**COL4A3 – Collagen alpha-3(IV) chain, Homo sapiens**

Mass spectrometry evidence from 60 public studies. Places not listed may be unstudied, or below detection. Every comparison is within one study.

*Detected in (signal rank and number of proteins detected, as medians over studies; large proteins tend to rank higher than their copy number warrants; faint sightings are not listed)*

* anterior lens capsule; no. 2 of 5500 (1 study)
* inner limiting membrane; no. 8 of 670 (1 study)
* lens capsule; no. 10 of 680 (2 studies, 5 to 15)
* epiretinal membrane; no. 21 of 1200 (1 study)
* heart; no. 140 of 4300 (2 studies, 67 to 210)
* glomeruli; no. 70 of 790 (5 studies, 7 to 160)
* glomerulus; no. 130 of 1600 (4 studies, 72 to 250)
* lung fibroblasts on scaffold; no. 85 of 390 (1 study)
* appendix; no. 240 of 2000 (1 study)
* kidney tubules; no. 460 of 5000 (1 study)
* colon; no. 570 of 4400 (3 studies, 170 to 2400)
* oral squamous cell carcinoma; no. 910 of 4600 (1 study)
* lung; no. 710 of 2500 (3 studies, 370 to 5100)
* thyroid; no. 940 of 2200 (1 study)
* placenta; no. 1000 of 2500 (1 study)
* skeletal muscle; no. 1500 of 4600 (2 studies, 1300 to 1600)
* retina; no. 1500 of 4100 (2 studies, 450 to 2500)
* alveoli; no. 870 of 1400 (1 study)
* left ventricle myocardium; no. 1300 of 2800 (1 study)
* iPSC-derived cardiomyocytes; no. 2400 of 8800 (2 studies, 730 to 4000)
* kidney tubulointerstitium; no. 2100 of 6800 (1 study)
* prostate; no. 1300 of 2500 (1 study)
* alveolar type 2 epithelial cells; no. 1400 of 2600 (1 study)
* placental villi (Homo sapiens with Zika virus); no. 1600 of 3200 (1 study)
* placental villi; no. 1600 of 3200 (1 study)
* kidney; no. 1500 of 2700 (4 studies, 1000 to 2100)
* iris; no. 1600 of 2800 (1 study)
* craniopharyngioma; no. 1900 of 3600 (1 study)
* melanoma; no. 2900 of 7300 (1 study)
* adrenal gland; no. 2600 of 5600 (2 studies, 1100 to 4200)
* foreskin fibroblasts; no. 2000 of 3000 (1 study)
* thoracic aorta; no. 3300 of 6800 (1 study)
* Burkitt lymphoma tumor; no. 3100 of 4900 (1 study)
* MRC-5 cells; no. 3700 of 5900 (1 study)
* MRC-5 cells (Homo sapiens with Simian adenovirus Y25 with Severe acute respiratory syndrome coronavirus 2); no. 3900 of 5900 (1 study)
* medulloblastoma; no. 5000 of 8200 (1 study)
* medulloblastoma tumor; no. 5000 of 8300 (1 study)
* iPSC-derived macrophages; no. 5700 of 9100 (1 study)
* kidney tubular epithelial cells; no. 5900 of 9200 (1 study)

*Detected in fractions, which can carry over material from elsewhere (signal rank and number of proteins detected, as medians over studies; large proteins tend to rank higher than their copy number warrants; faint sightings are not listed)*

* glomerulus, extracellular matrix-enriched fraction; no. 18 of 1100 (1 study)
* kidney tubulointerstitium, extracellular matrix-enriched fraction; no. 48 of 1500 (1 study)
* lung scaffold, decellularized extracellular matrix; no. 72 of 480 (1 study)
* stem cells from human exfoliated deciduous teeth, culture medium; no. 190 of 2100 (1 study)
* lung, extracellular matrix; no. 80 of 320 (1 study)
* lung, extracellular vesicles; no. 250 of 1800 (1 study)
* cerebral cortex, microvessels; no. 570 of 6100 (1 study)
* bone marrow mesenchymal stromal cells, culture medium; no. 390 of 1900 (1 study)
* lung, insoluble fraction; no. 340 of 1400 (1 study)
* kidney tubulointerstitium, cellular fraction; no. 550 of 2000 (1 study)

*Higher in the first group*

* day 60 vs day 5 of maturation, wild type — human iPSC-derived cardiomyocytes — quantified only in WT day 60 flat (n=3)
* day 60 vs day 5 of maturation, cTnC D65A mutant — human iPSC-derived cardiomyocytes — quantified only in D65A day 60 flat (n=3)
* TGF-β1 vs untreated — conditioned medium of human LX-2 hepatic stellate cell line — 2.5× (n=4)
* Sertoli cell only syndrome vs obstructive azoospermia with normal spermatogenesis — formalin-fixed paraffin-embedded testis biopsies from men with azoospermia — 3.2× (n=9)

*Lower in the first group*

* adrenocortical tumour vs normal adrenal tissue — adrenal gland tissue from children — 1.5× (n=32)
* development group (neonates and infants) vs children and adults — brain microvessels isolated from post-mortem human cortex — 26× (n=10)
* narciclasine (24 h) vs DMSO — human HMC3 microglial cells — 1.9× (n=3)
* Torin2 (24 h) vs DMSO — human HMC3 microglial cells — 1.5× (n=3)
* idiopathic pulmonary fibrosis vs control — lung tissue biopsies from adult patients — 4.1× (n=11)
* idiopathic pulmonary fibrosis vs non-ILD control — insoluble ECM fraction of human lung tissue — 16× (n=5)
* idiopathic pulmonary fibrosis scaffold vs healthy scaffold — decellularized lung scaffolds (pre-existing proteins) repopulated with healthy primary human lung fibroblasts — 23× (n=12)
* 10 µM TCBPA vs DMSO (8 days) — in vitro differentiated human SGBS adipocytes — 2.1× (n=4)
* 2% DMSO vs N2B27 medium without DMSO — human naive pluripotent stem cells differentiated in 2D culture toward trophectoderm — 1.7×

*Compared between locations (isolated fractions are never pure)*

* fibroblastic foci vs IPF alveoli — laser-capture microdissected formalin-fixed lung tissue from humans — 5.4× lower (n=12)